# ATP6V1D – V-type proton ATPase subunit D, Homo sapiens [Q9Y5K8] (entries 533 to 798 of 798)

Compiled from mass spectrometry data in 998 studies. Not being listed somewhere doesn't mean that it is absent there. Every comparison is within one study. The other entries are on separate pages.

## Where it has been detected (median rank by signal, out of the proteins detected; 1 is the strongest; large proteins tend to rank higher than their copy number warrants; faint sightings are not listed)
* endothelial cells | rank 2700 of 4300 (1 study)
* colon mucosa | rank 2900 of 4900 (1 study)
* JeKo-1 cells | rank 3100 of 5500 (1 study)
* hepatocytes | rank 2800 of 4500 (1 study)
* BT40 cells | rank 2800 of 4600 (1 study)
* Flp-In T-REx 293 cells | rank 3800 of 8300 (1 study)
* N/TERT keratinocytes | rank 2900 of 4700 (1 study)
* GP2d cells | rank 3300 of 6200 (1 study)
* SW1463 cells | rank 3900 of 8600 (1 study)
* embryoid bodies | rank 3600 of 7200 (1 study)
* Burkitt lymphoma tumor | rank 2900 of 4900 (1 study)
* HMy2.C1R cells | rank 3700 of 7700 (1 study)
* AMO-1 cells | rank 2700 of 3900 (2 studies, 1800 to 3500)
* Caco-2 cells | rank 3100 of 5200 (5 studies, 430 to 4000)
* colon goblet cells | rank 3500 of 6800 (1 study)
* LGG275 astrocytoma cells | rank 3100 of 5300 (1 study)
* SCC13 cells | rank 2800 of 4400 (1 study)
* A549 cells (Homo sapiens with Influenza B virus) | rank 3100 of 5300 (1 study)
* OCI-Ly1 cells | rank 3800 of 7900 (1 study)
* SNU-C5 cells | rank 3900 of 8000 (1 study)
* SNU-C5 cells (Homo sapiens with Escherichia coli) | rank 4200 of 9100 (1 study)
* KM12 cells | rank 3200 of 5500 (2 studies, 1900 to 4600)
* ME-1 cells | rank 3300 of 5800 (1 study)
* colorectal cancer organoids | rank 3500 of 6300 (2 studies, 2500 to 4400)
* UM-UC-3 cells | rank 3100 of 5200 (1 study)
* cardiac organoids | rank 3200 of 5200 (2 studies, 2600 to 3700)
* jejunal mucosa | rank 3500 of 6400 (1 study)
* NCI-H292 cells | rank 3400 of 6000 (1 study)
* diffuse intrinsic pontine glioma cells | rank 2900 of 4100 (1 study)
* skeletal muscle | rank 3000 of 4600 (2 studies, 2700 to 3400)
* heart | rank 2900 of 4200 (1 study)
* MDA-MB-231-LM2 cells | rank 3400 of 5600 (1 study)
* colon organoids | rank 3900 of 7500 (1 study)
* EGI-1 cells | rank 3400 of 5800 (1 study)
* OCI-AML2 cells | rank 3500 of 6100 (1 study)
* HCCLM3 cells | rank 3500 of 5800 (1 study)
* Panc-1 cells | rank 3700 of 6600 (5 studies, 3300 to 4500)
* tumor pericytes | rank 3400 of 5600 (1 study)
* primary hepatocytes | rank 3400 of 5400 (2 studies, 3200 to 3600)
* OE33 cells | rank 3100 of 4600 (2 studies, 2500 to 3800)
* testis | rank 3500 of 5700 (1 study)
* ovarian clear cell carcinoma cells | rank 3600 of 6100 (1 study)
* H441 cells | rank 4100 of 7700 (2 studies, 3400 to 4800)
* A549 cells (Homo sapiens with Severe acute respiratory syndrome coronavirus 2) | rank 3100 of 4500 (3 studies, 2300 to 3200)
* GSC456 glioblastoma stem cells | rank 3900 of 7000 (1 study)
* bone marrow plasma cells | rank 3300 of 4900 (2 studies, 2500 to 4100)
* NCI-H2030 cells | rank 3500 of 5600 (2 studies, 3300 to 3800)
* jejunal enteroids | rank 3900 of 6700 (1 study)
* iPSC-derived cardiac cells | rank 3900 of 6800 (1 study)
* KG-1 cells | rank 3700 of 6000 (1 study)
* naive T cells | rank 3500 of 5400 (1 study)
* A375R cells | rank 3600 of 5600 (1 study)
* Panc 10.05 cells | rank 3600 of 5500 (1 study)
* CD4+ T cells | rank 4200 of 7700 (2 studies, 3900 to 4600)
* metastatic pancreatic ductal adenocarcinoma tumor | rank 4000 of 7000 (1 study)
* RCC4 cells | rank 3900 of 6300 (1 study)
* NCI-H929 cells | rank 4500 of 8500 (1 study)
* MCF7 and T47D cells | rank 4200 of 7400 (1 study)
* SKM-1 cells | rank 3800 of 6000 (1 study)
* HPNE cells | rank 3400 of 4900 (1 study)
* prostate cancer organoids | rank 4100 of 7100 (1 study)
* Ewing sarcoma xenograft tumors (Homo sapiens with Mus musculus) | rank 3700 of 5600 (1 study)
* SD-1 cells | rank 3700 of 5700 (1 study)
* SET-2 cells | rank 3800 of 5900 (1 study)
* thoracic aorta | rank 4100 of 6800 (1 study)
* liver spheroids | rank 3800 of 5900 (1 study)
* BT-20 cells | rank 4500 of 8100 (1 study)
* hESC-derived organoids | rank 4200 of 7200 (1 study)
* transplanted colon organoids | rank 4100 of 6700 (1 study)
* colon cancer cells | rank 3900 of 6100 (1 study)
* DKFZ-BT66 cells | rank 3800 of 5700 (1 study)
* A549 cells (Homo sapiens with Human adenovirus C serotype 5) | rank 3800 of 5600 (1 study)
* EA.hy926 cells | rank 4500 of 7900 (2 studies, 2900 to 6200)
* HEL92.1.7 cells | rank 3900 of 5800 (1 study)
* RS4;11 cells | rank 3900 of 5800 (1 study)
* hippocampal graft (Homo sapiens with Mus musculus) | rank 4600 of 7600 (1 study)
* PLB-985 cells | rank 4100 of 5900 (1 study)
* SW1990 cells | rank 4600 of 7000 (1 study)
* NCI-H1568 cells | rank 4700 of 7200 (1 study)
* cultured breast cell line | rank 4700 of 6900 (1 study)
* A-498 cells | rank 4900 of 7400 (1 study)
* JJN-3 cells | rank 5600 of 8400 (1 study)

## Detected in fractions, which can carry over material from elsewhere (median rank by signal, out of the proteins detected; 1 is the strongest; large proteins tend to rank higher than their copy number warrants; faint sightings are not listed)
* cerebral cortex, sarkosyl-insoluble fraction | rank 81 of 1800 (1 study)
* HEK293T cells, lysosomes | rank 120 of 2700 (1 study)
* NGP cells, plasma membrane | rank 220 of 5500 (1 study)
* NB-EBC1 cells, plasma membrane | rank 300 of 5000 (1 study)
* ARPE-19 cells, late endosomes | rank 220 of 2400 (1 study)
* cingulate gyrus, sarkosyl-insoluble fraction | rank 150 of 1100 (1 study)
* white matter, extracellular vesicles | rank 290 of 3500 (1 study)
* prefrontal cortex, small extracellular vesicles | rank 110 of 510 (1 study)
* iPSC-derived motor neurons, synaptosomes | rank 320 of 3300 (1 study)
* SH-SY5Y cells, plasma membrane | rank 420 of 4600 (1 study)
* cerebral cortex, synaptoneurosomes | rank 480 of 5400 (1 study)
* Kelly cells, plasma membrane | rank 400 of 3400 (1 study)
* prefrontal cortex, large extracellular vesicles | rank 240 of 1100 (1 study)
* angular gyrus, sarkosyl-insoluble fraction | rank 660 of 7500 (1 study)
* angular gyrus, Sarkosyl-soluble fraction | rank 520 of 4000 (1 study)
* retina, extracellular vesicles | rank 300 of 1300 (1 study)
* NBL-S cells, plasma membrane | rank 610 of 4800 (1 study)
* K562 cells, mitochondria | rank 500 of 3100 (1 study)
* SK-N-BE(2)-C cells, plasma membrane | rank 650 of 4900 (1 study)
* dermal fibroblasts, extracellular matrix | rank 360 of 1400 (1 study)
* IMR-5 cells, plasma membrane | rank 670 of 4500 (1 study)
* seminal plasma, extracellular vesicles | rank 480 of 2200 (1 study)
* K562 cells, lysosomes | rank 640 of 3700 (1 study)
* middle frontal gyrus, membranes | rank 430 of 1700 (1 study)
* A549 cells, late endosomes (Homo sapiens with Influenza A virus) | rank 910 of 7200 (1 study)
* retinal pigment epithelium, mitochondria-enriched fraction | rank 710 of 4100 (1 study)
* Expi293F cells, extracellular vesicles | rank 610 of 2900 (1 study)
* neuroblastoma xenograft, plasma membrane | rank 750 of 4300 (1 study)
* spinal cord, synaptoneurosomes | rank 860 of 5500 (1 study)
* hippocampus, lysis buffer extract | rank 810 of 4300 (1 study)
* K562 cells, mitochondria insoluble fraction | rank 650 of 2700 (1 study)
* ARPE-19 cells, early endosomes | rank 640 of 2600 (1 study)
* NLF cells, plasma membrane | rank 840 of 4300 (1 study)
* SH-SY5Y cells, extracellular neuromelanin-like granules | rank 560 of 1900 (1 study)
* IMR-90 cells, soluble fraction | rank 1100 of 7100 (1 study)
* retina, RIPA buffer extract | rank 910 of 4600 (1 study)
* SK-N-AS cells, plasma membrane | rank 900 of 4400 (1 study)
* iPSC-derived astrocytes, extracellular vesicles (Homo sapiens with JC polyomavirus) | rank 860 of 3600 (1 study)
* retina, lysis buffer extract | rank 980 of 4400 (1 study)
* K562 cells, lysosomal insoluble fraction | rank 930 of 3600 (1 study)
* iPSC-derived astrocytes, extracellular vesicles | rank 970 of 3600 (1 study)
* metastatic melanoma tissue, extracellular vesicles | rank 1300 of 6000 (1 study)
* U2OS cells, mitochondrial membranes | rank 1000 of 3600 (1 study)
* LNCaP cells, extracellular vesicles | rank 1100 of 3800 (1 study)
* hippocampus, RIPA buffer extract | rank 1100 of 4200 (1 study)
* foreskin fibroblasts, nucleus | rank 1200 of 4500 (1 study)
* fibroblasts, cytosol | rank 1400 of 6100 (1 study)
* rhabdomyosarcoma cells, membranes | rank 1300 of 4500 (1 study)
* engineered vascular tissue, soluble extract | rank 1700 of 8100 (1 study)
* brain white matter, myelin | rank 1300 of 4600 (1 study)
* fibroblasts, cytosol (Homo sapiens with Murine respirovirus) | rank 1500 of 5900 (1 study)
* cerebral cortex, microvessels | rank 1600 of 6100 (1 study)
* glioblastoma cells, mitochondria-associated membranes | rank 2100 of 7500 (1 study)
* fibroblasts, organelles (Homo sapiens with Murine respirovirus) | rank 2000 of 6700 (1 study)

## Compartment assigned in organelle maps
* cytosol | NCI-H1568 cells, NCI-H2009 cells, NCI-H727 cells, A549 cells
* cytoplasm | MRC-5 cells, fibroblasts
* cytosol, including cytoskeleton | HCC827 cells, NCI-H322 cells

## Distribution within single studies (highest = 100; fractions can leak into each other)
* biliary tract cancer cell lines 100, skin cancer cell lines 99, thyroid cancer cells 94, central nervous system cancer cell lines 81, down to bone cancer cell lines 34
* hCMEC/D3 cells plasma membrane 100, hCMEC/D3 cells crude membranes 63, HBMEC/ciB cells plasma membrane 42, HBMEC/ciB cells crude membranes 25
* SK-BR-3 cells 100, BT-549 cells 77, MCF7 cells 71, HCC1187 cells 66, down to HCC1569 cells 52
* T47D cells 100, SUM149PT cells 67, HCC1419 cells 63, CAL-51 cells 60, down to MDA-MB-157 cells 49
* cortical neurons 100, neural progenitor cells 19, induced pluripotent stem cells 18
* hepatic stellate cells 100, Kupffer cells 56, liver sinusoidal endothelial cells 27, hepatocytes 7
* Mono-Mac-6 cells 100, MM1 cells 94, PL-21 cells 89, EOL-1 cells 89, down to UT-7 cells 32
* SK-MEL-3 cells 100, SK-MEL-1 cells 79, G-361 cells 69, SH-4 cells 68, down to A375 cells 35
* COR-L24 cells 100, TT cells 92, SU.86.86 cells 36, KYSE-270 cells 33
* spinal cord 100, subplate 93, cerebral cortex 47, dorsal subventricular zone 38, down to medial ganglionic eminence 19
* HLE cells 100, SNU-182 cells 92, PLC/PRF/5 cells 88, PH5CH hepatocytes 82, down to HuH-1 cells 31
* SK-MEL-2 cells 100, LPS141 cells 93, SK-MEL-147 cells 83, K562 cells 82, down to A431 cells 44
* HPAC cells 100, MIA PaCa-2 cells 84, AsPC-1 cells 67, PANC-1 cells 43, down to SW1990 cells 19
* HLE cells 100, PH5CM-LTb1 cells 99, SNU-182 cells 92, PH5CH-LTm cells 91, down to HuH-1 cells 31
* fractions of neural stem cells: cytosol 100, whole 91, nucleus 45
* fractions of HEK293T cells: REEP5-positive ER membrane vesicles 100, microsomes 46, whole 28

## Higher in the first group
* 6 Gy irradiation (48 h) vs untreated, in PBRM1 knockout cells — human 1BR3-hTERT immortalized fibroblasts — 1.4x (n=2)
* 22Rv1 prostate cancer cells vs benign RWPE-1 cells, both in MEM — human 22Rv1 prostate cancer cells vs human RWPE-1 benign prostate epithelial cells — 1.7x (n=3)
* 24 h after induction vs uninduced, both DMSO vehicle — chromatin fraction of human BLaER1 cells — 2x (n=3)
* hESC-macrophage engraftment vs no macrophages, day 3 — engineered cardiac microtissues from human embryonic stem cell-derived cardiomyocytes and fibroblasts — 1.6x (n=7)
* day 70 vs day 0 of differentiation — human cerebral organoids derived from stem cells — 1.4x (n=4)
* 1% O2 vs 20% O2 for 7 days — primary human coronary artery endothelial cells cultured for 7 days — 1.7x (n=5)
* neurons vs neural progenitor cells — cortical neurons differentiated from human induced pluripotent stem cells vs neural progenitor cells differentiated from human induced pluripotent stem cells — 4.8x (n=6)
* cortical organoids (IDMA medium) vs undifferentiated iPSCs — 10-week cortical organoids differentiated from human induced pluripotent stem cells vs human induced pluripotent stem cells (UCLiOO017-A-1 line) — 3.7x (n=3)
* cortical organoids (BrainPhys medium) vs undifferentiated iPSCs — 10-week cortical organoids differentiated from human induced pluripotent stem cells vs human induced pluripotent stem cells (UCLiOO017-A-1 line) — 4x (n=3)
* 14 days of differentiation (PBS) vs undifferentiated — human neural stem cells differentiated in culture for 14 days vs human neural stem cells in culture — 1.9x (n=3)
* 5 µM FRB56 vs untreated — patient-derived GNS166 glioma stem cells cultured as adherent neural stem cell cultures — 1.6x (n=4)
* gefitinib-resistant HCC827/GR vs parental HCC827 — human HCC827 lung adenocarcinoma cells — 2.7x (n=3)
* MG132 vs DMSO in complete medium — human HEK293T cells — 1.7x (n=4)
* MG132 vs DMSO in cysteine-free medium — human HEK293T cells — 2.1x (n=4)
* sodium butyrate (0.5 mM, 5 days) vs undifferentiated — human HL-60 clone 15 cells — 1.7x (n=4)
* sodium butyrate plus IL-5 (5 days) vs undifferentiated — human HL-60 clone 15 cells — 1.6x (n=4)
* elesclomol with CuCl2 vs vehicle (DMSO) — human HT-1080 fibrosarcoma cells — 1.4x (n=3)
* MERS-CoV infection (24 h) vs mock — human Huh7 hepatoma cells — 1.5x (n=3)
* Inflachromene (5 days) vs untreated — proliferative early-passage human IMR90 lung fibroblasts — 1.6x (n=3)
* Ngn2-induced neurons (18 days) vs hiPSCs — human hiPSC-derived Ngn2-induced neurons vs human hiPSCs — 3.4x (n=2)
* day 8 vs day 0 of neuronal differentiation — H9 human embryonic stem cells differentiating into induced neurons by NGN2 induction — 1.4x (n=2)
* day 10 vs day 0 of neuronal differentiation — H9 human embryonic stem cells differentiating into induced neurons by NGN2 induction — 1.5x (n=2)
* day 12 vs day 0 of neuronal differentiation — H9 human embryonic stem cells differentiating into induced neurons by NGN2 induction — 1.7x (n=2)
* 9 days of differentiation vs undifferentiated iPSCs — human iPSC-derived NGN2-induced glial-free excitatory neurons (igNeurons) differentiated from iPSCs — 3.7x (n=3)
* day 40 neurons vs undifferentiated iPSCs — human iPSC-derived NGN2-induced glial-free excitatory neurons (igNeurons) differentiated from iPSCs — 8.1x (n=3)
* day 7 of neuronal induction vs undifferentiated iPSCs — human iPSC-derived cells carrying doxycycline-inducible NGN2, cultured feeder-free — 2.4x (n=3)
* day 14 of neuronal induction vs undifferentiated iPSCs — human iPSC-derived cells carrying doxycycline-inducible NGN2, cultured feeder-free — 2.3x (n=3)
* day 7 of neuronal differentiation vs undifferentiated iPSCs — human KOLF2.1J iPSCs differentiated into neurons in culture — 2.3x (n=5)
* day 10 of neuronal differentiation vs undifferentiated iPSCs — human KOLF2.1J iPSCs differentiated into neurons in culture — 3.3x (n=5)
* day 14 of neuronal differentiation vs undifferentiated iPSCs — human KOLF2.1J iPSCs differentiated into neurons in culture — 3.9x (n=5)
* day 21 of neuronal differentiation vs undifferentiated iPSCs — human KOLF2.1J iPSCs differentiated into neurons in culture — 4.4x (n=5)
* day 28 of neuronal differentiation vs undifferentiated iPSCs — human KOLF2.1J iPSCs differentiated into neurons in culture — 5.1x (n=5)
* day 17 of differentiation vs day 0 iPSCs — human Ff-I01 iPSCs differentiated into hepatocyte-like cells in 2D culture — 1.7x (n=2)
* day 21 of differentiation vs day 0 iPSCs — human Ff-I01 iPSCs differentiated into hepatocyte-like cells in 2D culture — 1.5x (n=3)
* apical-out suspension culture vs Matrigel culture, both in differentiation medium for 6 days — human jejunal enteroids derived from adult stem cells — 3.1x (n=4)
* MYLIP knockdown vs non-targeting control — lysosomes isolated by Lyso-IP from human K562 CRISPRi cells (total lysosomal extract) — 1.9x (n=3)
* LNCaP prostate cancer cells vs benign RWPE-1 cells, both in MEM — human LNCaP prostate cancer cells vs human RWPE-1 benign prostate epithelial cells — 2.2x (n=3)
* 10 nM R1881 vs ethanol vehicle — human LNCaP cells grown in charcoal-stripped serum medium — 1.5x (n=3)
* day 15 of differentiation vs day 0, wild type — human LUHMES cells differentiated towards neurons in culture — 2.5x (n=3)
* M1 macrophages vs monocytes — monocyte-derived myeloid cells from healthy human blood donors vs monocytes from healthy human blood donors — 3x (n=3)
* M2 macrophages vs monocytes — monocyte-derived myeloid cells from healthy human blood donors vs monocytes from healthy human blood donors — 2.6x (n=3)
* FGF2 (24 h) vs control — human MCF-7 breast cancer cells — 1.7x (n=3)
* FGF4 (24 h) vs control — human MCF-7 breast cancer cells — 2x (n=3)
* STARD7 shRNA knockdown vs control shRNA — human MCF7 breast cancer cells — 1.6x (n=3)
* palbociclib (7 days) vs DMSO — serum-free culture medium of human MDA-MB-231 breast cancer cells — 1.4x (n=3)
* 500 nM brequinar (7 days) vs DMSO — human PaTu-8902 pancreatic cancer cells — 1.3x (n=3)
* 5 uM brequinar (7 days) vs DMSO — human PaTu-8902 pancreatic cancer cells — 1.5x (n=3)
* day 3 vs day 0 of neuronal induction, 2D culture — human ReNcell neural stem cells differentiated into neurons — 1.4x (n=2)
* day 8 vs day 0 of neuronal induction, 2D culture — human ReNcell neural stem cells differentiated into neurons — 1.4x (n=2)
* day 18 vs day 0 of neuronal induction, 2D culture — human ReNcell neural stem cells differentiated into neurons — 1.5x (n=2)
* PIK3R2 siRNA vs nonspecific siRNA — human SKOV3 ovarian cancer cells — 1.5x (n=3)
* leiomyosarcoma vs undifferentiated pleomorphic sarcoma — formalin-fixed paraffin-embedded soft tissue sarcoma tumours from patients — 2.8x (n=10)
* MZ1-resistant vs parental — human SUM159 breast cancer cells — 1.6x (n=4)
* PMA-differentiated M0 macrophages vs undifferentiated THP-1 monocytes — PMA-differentiated human THP-1 macrophages vs human THP-1 cells — 2.5x (n=3)
* 2% DMSO vs N2B27 medium without DMSO — human naive pluripotent stem cells differentiated in 2D culture toward trophectoderm — 1.6x
* aging vs control — human WI-38 fibroblast cells — 1.6x

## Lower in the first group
* EBV infection (4 days) vs uninfected — primary B cells isolated from human peripheral blood and cultured — 1.4x (n=3)
* EBV infection (14 days) vs uninfected — primary B cells isolated from human peripheral blood and cultured — 1.3x (n=3)
* Barrett's esophagus vs normal esophagus — esophageal biopsies from humans — 2.1x (n=5)
* MARCHF6 knockout vs non-targeting control — human HEK293T cells — 1.4x (n=3)
* HNF4A DNA-binding domain deletion vs wild type, at day 16 — immature hepatocytes (day 16 of differentiation) derived from human embryonic stem cells — 1.5x (n=4)
* PSTK knockout vs wild type — human HT-1080 cells — 1.6x (n=5)
* 25 µM mitragynine (24 h) vs DMSO vehicle — human HT-29 colorectal adenocarcinoma cells — quantified only in vehicle control (n=5)
* 50 µM mitragynine (24 h) vs DMSO vehicle — human HT-29 colorectal adenocarcinoma cells — 1.9x (n=5)
* chronic BRAF-inhibitor resistant vs parental, both DMSO-treated — human K029A melanoma cells — 2.4x (n=3)
* ATP6V1E1 knockdown vs non-targeting control — lysosomes isolated by Lyso-IP from human K562 CRISPRi cells (total lysosomal extract) — 5.6x (n=3)
* MALAT1 knockdown vs negative control — human LM3 hepatocellular carcinoma cells — 1.5x (n=3)
* KSFM vs MEM culture medium in RWPE-1 cells — human RWPE-1 benign prostate epithelial cells — 1.5x (n=3)
* periprosthetic joint infection vs non-infectious arthroplasty failure — sonicate fluid from arthroplasty components removed at revision surgery from people — 1.9x (n=24)
* 32 °C vs 37 °C in non-silencing control cells — human U-2 OS osteosarcoma cells — 1.5x (n=4)

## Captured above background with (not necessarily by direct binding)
* Sid bait pull-down vs resin without bait, untreated cells — Sid-bait resin pull-downs from human cultured cells — 26x (n=3)
* Sid bait pull-down vs resin without bait, monensin-treated cells — Sid-bait resin pull-downs from human cultured cells — 73x (n=3)
* 2'MOE phosphorothioate SSO pull-down vs beads alone — streptavidin bead pull-downs from lysates of differentiated human KM571 muscle cells — quantified only in 2'MOE SSO (n=3)
* tcDNA phosphorothioate SSO pull-down vs beads alone — streptavidin bead pull-downs from lysates of differentiated human KM571 muscle cells — quantified only in tcDNA SSO (n=3)
* tcDNA TSB-C1 pull-down vs beads alone — streptavidin bead pull-downs from lysates of differentiated human KM571 muscle cells — quantified only in tcDNA TSB-C1 (n=3)
* tcDNA TSB-T3 pull-down vs beads alone — streptavidin bead pull-downs from lysates of differentiated human KM571 muscle cells — quantified only in tcDNA TSB-T3 (n=3)
* FLAG-ACAD11 pull-down vs empty vector control pull-down — anti-FLAG pull-downs from human HEK293 cells — 2.7x (n=5)
* EGFP-MAST1 truncation mast27 pull-down vs EGFP alone — GFP-Trap pull-downs from human HEK293 cells overexpressing EGFP-tagged constructs — quantified only in MAST1 trunc 27 (n=3)
* EGFP-MAST1 truncation mast116 pull-down vs EGFP alone — GFP-Trap pull-downs from human HEK293 cells overexpressing EGFP-tagged constructs — quantified only in MAST1 trunc 116 (n=3)
* EGFP-MAST1 truncation mast168 pull-down vs EGFP alone — GFP-Trap pull-downs from human HEK293 cells overexpressing EGFP-tagged constructs — quantified only in MAST1 trunc 168 (n=3)
* 3D spheres enriched for cancer stem cells vs adherent 2D culture — primary high-grade serous ovarian cancer cells derived from patient ascites and cultured ex vivo — 2x (n=10)
* 3xFLAG-NCOA7-AS pull-down vs control pull-down — anti-FLAG pull-downs from human U87-MG glioblastoma cells stably expressing NCOA7-AS constructs — 53x (n=3)

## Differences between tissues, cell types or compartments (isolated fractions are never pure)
* late vs early endosomes, infected without amphotericin B — Homo sapiens A549 cells — 4.8x higher (n=3)
* density fraction 7 (mitochondria-enriched EVs) vs fraction 4 (endo-lysosomal-enriched EVs) — extracellular vesicles isolated by density gradient from postmortem brain tissue of individuals with Alzheimer's disease — 2.1x lower (n=8)
* immune-enriched vs tumor-enriched cellular neighborhood — archival FFPE triple-negative breast cancer tissue, laser-microdissected cellular neighborhoods — 3.3x higher (n=4)
* nucleus vs cytosol, resting cells — Homo sapiens CD4+ T cells — 3.7x lower (n=3)
* membrane/organelle fraction vs cytosol, resting cells — Homo sapiens CD4+ T cells — 2.5x lower (n=3)
* artery vs adjacent parenchyma, non-demented control — Homo sapiens — 3.4x lower (n=4)
* fibroblasts vs iPSCs — Homo sapiens — 1.7x higher (n=3)
* foreskin fibroblasts vs H9 embryonic stem cells — Homo sapiens — 1.4x higher (n=3)
* foreskin fibroblasts vs HS980 embryonic stem cells — Homo sapiens — 1.4x higher (n=3)
* nuclear vs cytoplasmic fraction, mock-infected — Homo sapiens foreskin fibroblasts — 4.3x higher (n=3)
* HBMEC/ciB vs hCMEC/D3 plasma membrane — Homo sapiens plasma membrane — 2.4x lower (n=3)
* nuclear fraction vs cytoplasmic fraction — Homo sapiens HEK293F cells — 1.8x lower (n=4)
* microsomes vs cell lysate — human HEK293T cells expressing cleavable epitope-tagged REEP5 — 1.6x higher (n=3)
* microsomes vs cell lysate — human HEK293T cells expressing cleavable epitope-tagged SEC61b — 1.5x higher (n=3)
* hepatic stellate cells vs hepatocytes — Homo sapiens — 15x higher (n=3)
* KURAMOCHI vs NIHOVCAR3 cells — Homo sapiens — 2.2x lower (n=6)
* KURAMOCHI vs CAOV3 cells — Homo sapiens — 2.4x lower (n=6)
* liver sinusoidal endothelial cells vs hepatocytes — Homo sapiens — 4x higher (n=3)
* nucleus vs whole cell input — human neural stem cells — 1.9x lower (n=4)
* nucleus vs cytosol — human neural stem cells — 2.2x lower (n=4)
* hSYN1::dTomato+ neurons vs SOX2::EGFP+ progenitors at day 40 — Homo sapiens — 1.5x higher (n=3)
* hSYN1::dTomato+ neurons vs SOX2::EGFP+ progenitors at day 60 — Homo sapiens — 1.6x higher (n=3)
* hSYN1::dTomato+ neurons vs SOX2::EGFP+ progenitors at day 90 — Homo sapiens — 1.4x higher (n=3)
* hSYN1::dTomato+ neurons vs SOX2::EGFP+ progenitors at day 120 — Homo sapiens — 1.4x higher (n=3)
* islets vs exocrine tissue, non-pregnant — Homo sapiens — 2.7x higher (n=6)
* stroma vs tumor epithelium — Homo sapiens — 2x higher (n=15)
* large EVs vs small EVs, both from non-demented controls — Homo sapiens prefrontal cortex — 2.9x lower (n=3, technical repeats)
* small membrane-bound remnants vs cell lysate — human SW620 colorectal cancer cells — 2.4x higher (n=3)
* white matter vs cortex in control brain — laser-microdissected formalin-fixed post-mortem human brain tissue — 2x lower (n=3)